Title: Proteins secreted by Leishmania tarentolae promastigotes into serum-free culture medium [1-171 of 515]

Leishmania tarentolae is a lizard parasite that does not cause disease in humans and is often used as a non-pathogenic comparison with human-infecting species. Promastigotes were grown for six days in a chemically defined, protein-free medium. After removing the parasites, the medium was concentrated and dialysed to recover excreted and secreted proteins, which were identified by gel-band LC-MS/MS.

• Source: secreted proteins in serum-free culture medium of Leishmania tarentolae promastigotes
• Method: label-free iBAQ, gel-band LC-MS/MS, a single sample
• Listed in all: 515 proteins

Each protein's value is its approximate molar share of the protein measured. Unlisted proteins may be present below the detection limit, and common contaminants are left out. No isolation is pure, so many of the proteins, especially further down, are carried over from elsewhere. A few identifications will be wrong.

• Nucleoside diphosphate kinase (Q9GP00) — 65000 ppm
• Adenosylhomocysteinase (A4HPQ9) — 58000 ppm
• Elongation factor 1-alpha (E9ARD0) — 49000 ppm
• Tubulin beta chain (P21148) — 43000 ppm
• Tubulin alpha chain (A4H727) — 36000 ppm
• Leishmanolysin (mspC) — 35000 ppm
• Nucleoside diphosphate kinase (A4HKT8) — 33000 ppm
• Putative small myristoylated protein-3 (SMP-3) — 32000 ppm
• Nucleoside transporter 2 (NT2) — 29000 ppm
• Putative heat-shock protein hsp70 (Q4Q7Y4) — 28000 ppm
• 14-3-3 protein-like protein (E9BU45) — 22000 ppm
• Enolase (A4HW62) — 22000 ppm
• Putative 2,4-dihydroxyhept-2-ene-1,7-dioic acid aldolase (A4I1P9) — 19000 ppm
• Probable eukaryotic initiation factor 4A (LbrM01_V2.0740) — 17000 ppm
• Peptidyl-prolyl cis-trans isomerase (A4I1D2) — 16000 ppm
• Triosephosphate isomerase (P48499) — 13000 ppm
• Elongation factor 2 (A4ICW8) — 12000 ppm
• Ubiquitin-ribosomal protein eL40 fusion protein (UB-EP52) — 11000 ppm
• Heat shock protein 83-1 (E9BPW4) — 11000 ppm
• Peptidyl-prolyl cis-trans isomerase (A4HE26) — 10000 ppm
• Fructose-bisphosphate aldolase (ald) — 9200 ppm
• Tryparedoxin peroxidase 2 (A0A088RNK9) — 8700 ppm
• IgE-dependent histamine-releasing factor, putative (A4I0Y8) — 8500 ppm
• Nucleobase transporter (E9BBI5) — 7900 ppm
• Peroxidoxin 2 (Pxn2) — 6600 ppm
• Elongation factor 1-alpha (Q4QEI9) — 6600 ppm
• Membrane-bound acid phosphatase 2, putative (E9BTY1) — 6100 ppm
• 14-3-3 protein II (Q4QH45) — 6000 ppm
• Proteasome subunit alpha type (A4HZI9) — 5900 ppm
• Tryparedoxin peroxidase (E9BCF2) — 5300 ppm
• Peptidyl-prolyl cis-trans isomerase (Q4QJ67) — 5100 ppm
• Calpain-like cysteine peptidase, putative (A4HYX1) — 5000 ppm
• Proteasome subunit alpha type (LMJF_21_1700) — 4900 ppm
• Histone H2B (Q4QDL6) — 4800 ppm
• Enolase (ENO) — 4500 ppm
• Putative heat shock protein (E9AGQ5) — 4400 ppm
• Histone H4 (Q4QFI3) — 4200 ppm
• Cysteine synthase (A4ID39) — 4200 ppm
• ATP-dependent DEAD-box RNA helicase, putative (A4IAT7) — 4200 ppm
• p45 (E9AGR8) — 4100 ppm
• 40S ribosomal protein S19-like protein (E9ALD8) — 4100 ppm
• Putative ADP-ribosylation factor (Q4Q5Y0) — 4100 ppm
• Proteasome subunit alpha type (LMJF_36_1600) — 4000 ppm
• 70 kDa heat shock protein (hsp70) — 4000 ppm
• Carboxypeptidase (LMJF_18_0450) — 4000 ppm
• Histone H4 (A4H399) — 3600 ppm
• Putative carboxypeptidase (LINJ_13_0090) — 3600 ppm
• Putative RNA helicase (A4HC04) — 3600 ppm
• Transaldolase (E9BCS9) — 3400 ppm
• Proteasome endopeptidase complex (LMJF_27_0190) — 3300 ppm
• INO1 protein (A4H7V6) — 3200 ppm
• Succinyl-CoA:3-ketoacid-coenzyme A transferase (E9AHQ2) — 3100 ppm
• Putative trypanothione synthetase (Q711P7) — 3100 ppm
• Probable proton ATPase 1B (H1B/H1A) — 2900 ppm
• Myo-inositol-1-phosphate synthase (Q95PT4) — 2900 ppm
• ATP-dependent RNA helicase (A4HFQ7) — 2800 ppm
• Trypanothione reductase (TPR) — 2800 ppm
• Putative aminopeptidase (LBRM_11_0410) — 2800 ppm
• Activated protein kinase c receptor (Q4Q7Y7) — 2800 ppm
• Citrate synthase (E9ARK6) — 2700 ppm
• Proteasome subunit beta type (Q4QGU1) — 2600 ppm
• Prostaglandin f2-alpha synthase (A4I6Z4) — 2600 ppm
• Phosphomannomutase (A4IDG8) — 2600 ppm
• Peptidylprolyl isomerase (A4HUK1) — 2500 ppm
• Putative small myristoylated protein-1 (SMP-1) — 2500 ppm
• ADP-ribosylation factor, putative (A0A1E1J358) — 2500 ppm
• ATP-dependent RNA helicase, putative (A4I7K4) — 2400 ppm
• Histone H4 (A4IB25) — 2400 ppm
• Putative inosine-guanine nucleoside hydrolase (Q4QFX2) — 2400 ppm
• Putative 40S ribosomal protein S18 (Q4Q1Y2) — 2400 ppm
• 60S ribosomal protein L5, putative (E9B665) — 2400 ppm
• Heat shock protein 83-1 (LMXM_32_0312) — 2400 ppm
• Tryparedoxin peroxidase (TRYP6) — 2400 ppm
• Small ribosomal subunit protein eS6 (RPS6) — 2300 ppm
• Putative universal minicircle sequence binding protein (A4HP21) — 2200 ppm
• Triosephosphate isomerase (A4I0S4) — 2200 ppm
• Dipeptidyl-peptidase III, putative (A4HSL8) — 2200 ppm
• Putative nuclear transport factor 2 (Q4QHC9) — 2200 ppm
• Proteasome alpha 7 subunit, putative (A0A1E1IQW8) — 2200 ppm
• Eukaryotic translation initiation factor 3 subunit L (A4ICW2) — 2200 ppm
• S-methyl-5-thioadenosine phosphorylase (LMXM_05_0830) — 2100 ppm
• Small ribosomal subunit protein uS2 (LmjF36.5010) — 2100 ppm
• Actin (A0A1E1INT5) — 2100 ppm
• Putative cystathione gamma lyase (A4HMZ0) — 2100 ppm
• Histone H2A.1 (P27891) — 2000 ppm
• Putative 40S ribosomal protein S16 (Q4Q9A5) — 2000 ppm
• Oxidoreductase, putative (A4IE56) — 2000 ppm
• Oligopeptidase B (C9EF60) — 1900 ppm
• Proteasome subunit beta type (Q4QJ65) — 1900 ppm
• Putative delta-1-pyrroline-5-carboxylate dehydrogenase (LMJF_03_0200) — 1900 ppm
• Uncharacterized protein (A4I1Q0) — 1800 ppm
• 40S ribosomal protein S4 (A4HVQ1) — 1800 ppm
• Nonspecific nucleoside hydrolasewith=GeneDB:LmjF18.1580 (LBRM_18_1610) — 1800 ppm
• Cystathionine beta-lyase, putative (E9BP29) — 1700 ppm
• Malate dehydrogenase (A4I421) — 1700 ppm
• Putative 60S ribosomal protein L7a (Q4QIP1) — 1700 ppm
• Triosephosphate isomerase (LMJF_24_0850) — 1700 ppm
• Putative 40S ribosomal protein S3 (Q4Q4A0) — 1600 ppm
• Eukaryotic translation initiation factor 3 subunit E (E9BJW8) — 1600 ppm
• 40S ribosomal protein S11, putative (A0A1E1IW37) — 1500 ppm
• Transketolase (LINJ_24_2150) — 1500 ppm
• Pteridine reductase 1 (PTR1) — 1500 ppm
• Calmodulin-like protein (V5RIA5) — 1500 ppm
• Pyruvate kinase (A7LIU4) — 1500 ppm
• Hemoglobin receptor (E9BF15) — 1500 ppm
• Casein kinase 1 isoform 2 (Q9NHE1) — 1500 ppm
• 40S ribosomal protein S14 (Q4Q8H1) — 1500 ppm
• Putative aminopeptidase P (LMJF_35_2350) — 1500 ppm
• CSN8/PSMD8/EIF3K domain-containing protein (Q4Q557) — 1500 ppm
• GTP-binding nuclear protein (Q4Q9V1) — 1400 ppm
• Proteasome subunit beta type (E9AST7) — 1400 ppm
• Stress-inducible protein STI1 homolog (Q4Q271) — 1400 ppm
• Glycyl tRNA synthetase, putative (E9BUB1) — 1400 ppm
• Adenosylhomocysteinase (P36889) — 1400 ppm
• Probable citrate synthase, mitochondrial (LmjF18.0680) — 1300 ppm
• Probable citrate synthase, mitochondrial (LinJ18.0690) — 1300 ppm
• ADP-ribosylation factor-like 3A (Q9U4E3) — 1300 ppm
• Heat shock protein 83 (A0A088S198) — 1300 ppm
• Small ribosomal subunit protein eS1 (LmjF.35.0400) — 1300 ppm
• Putative heat shock protein DNAJ (E9ACW0) — 1300 ppm
• Large ribosomal subunit protein eL14 (RPL14) — 1300 ppm
• Eukaryotic translation initiation factor 5A (LMXM_25_0720) — 1300 ppm
• JAB1/MPN/MOV34 metalloenzyme domain-containing protein (A4I1K7) — 1300 ppm
• Thiol-dependent reductase 1 (tdr1) — 1300 ppm
• Probable quinone oxidoreductase (P42865) — 1200 ppm
• Thymine-7-hydroxylase, putative (A4I478) — 1200 ppm
• Inositol-3-phosphate synthase (INO1) — 1200 ppm
• Dipeptidylcarboxypeptidase (Q4KXL2) — 1200 ppm
• Tubulin beta chain (Q1A5Y1) — 1200 ppm
• Ubiquitin-conjugating enzyme-like protein (Q4QFZ6) — 1200 ppm
• Dihydrolipoyl dehydrogenase (Q6S4V7) — 1200 ppm
• Protein tyrosine phosphatase-like protein (A4HWS2) — 1200 ppm
• 40S ribosomal protein S5 (Q868B1) — 1200 ppm
• Putative 40S ribosomal protein S15A (Q4QGW3) — 1200 ppm
• Farnesyl pyrophosphate synthase (FPPS) — 1200 ppm
• S-methyl-5-thioadenosine phosphorylase (A4HSK5) — 1200 ppm
• Putative endoribonuclease L-PSP (Pb5) (A4HCN4) — 1200 ppm
• Proteasome subunit beta type (LMXM_34_3840) — 1200 ppm
• Putative heat shock protein (LMXM_18_1370) — 1100 ppm
• Maoc family dehydratase-like protein (A4HT65) — 1100 ppm
• Putative spermidine synthase (LMXM_04_0580) — 1100 ppm
• Cathepsin B cysteine protease (Q9GQM5) — 1100 ppm
• Carboxypeptidase, putative (A4I993) — 1100 ppm
• Elongation factor 1-alpha (A4H8V4) — 1100 ppm
• Putative replication protein A subunit 1 (Q5MY89) — 1100 ppm
• Pyruvate kinase (PYK) — 1100 ppm
• Sucrose-phosphate synthase-like protein (A4HWZ0) — 1000 ppm
• Putative proteasome beta 2 subunit (A4HNP0) — 1000 ppm
• ATP synthase subunit beta (E9AXJ7) — 1000 ppm
• Peptidylprolyl isomerase (A4HYI1) — 1000 ppm
• Elongation factor-1 gamma (Q9BHZ6) — 1000 ppm
• Putative ubiquitin-conjugating enzyme e2 (Q9NED4) — 1000 ppm
• PTBP1-like RNA recognition motif 2 domain-containing protein (A4I7Q0) — 1000 ppm
• 40S ribosomal protein S24 (Q9NGK2) — 990 ppm
• Small ribosomal subunit protein uS5 (O43992) — 990 ppm
• Probable ubiquitin-conjugating enzyme e2-17 kDa (Q9GNC1) — 990 ppm
• RNA binding protein, putative (A4I7P2) — 970 ppm
• Proteasome activator protein pa26, putative (A4IAX3) — 970 ppm
• Nucleosome assembly protein (E9AE96) — 950 ppm
• Guanine deaminase, putative (A7LBL4) — 930 ppm
• Putative dipeptidyl-peptidase III (Metallo-peptidase, clan m-, family m49) (LMXM_05_0960) — 920 ppm
• ATPase alpha subunit (Q4QJF1) — 920 ppm
• Putative ribosomal protein l35a (Q4QHL3) — 920 ppm
• Acetyl-coenzyme A synthetase (A4I0C2) — 900 ppm
• FPPS protein (A4HCH8) — 890 ppm
• Anaphase-promoting complex subunit 4-like WD40 domain-containing protein (A4HYI4) — 890 ppm
• Nucleoside transporter 1.1 (NT1.1/NT1.2) — 890 ppm
• Glutamate dehydrogenase (LMJF_28_2910) — 890 ppm
• Uncharacterized protein (LMXM_24_0980) — 880 ppm
• Putative RNA-binding protein, UPB2 (Q4QA45) — 860 ppm
• Nucleoside phosphorylase-like protein (A4HUL2) — 860 ppm

Housekeeping proteins lead, including nucleoside diphosphate kinase, adenosylhomocysteinase, elongation factor 1-alpha and tubulins, with leishmanolysin also near the top. Several proteasome subunits, glycolytic enzymes and membrane nucleoside and nucleobase transporters are present, suggesting that vesicles or lysed cells contribute much of the material. Identifications were matched to entries from other Leishmania species, so names reflect orthologues.